# Chaetomium thermophilum KOW domain-containing protein (CTHT_0013660)

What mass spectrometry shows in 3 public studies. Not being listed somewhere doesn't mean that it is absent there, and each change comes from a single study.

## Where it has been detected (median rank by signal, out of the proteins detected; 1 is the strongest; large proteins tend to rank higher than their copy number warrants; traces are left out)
  cultured cells — #880 of 5000 (1 study)
  mycelium — #970 of 3700 (1 study)

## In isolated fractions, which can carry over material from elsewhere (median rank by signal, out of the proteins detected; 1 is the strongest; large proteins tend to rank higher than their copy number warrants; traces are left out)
  cultured cells, high-molecular-weight SEC fractions — #570 of 3000 (1 study)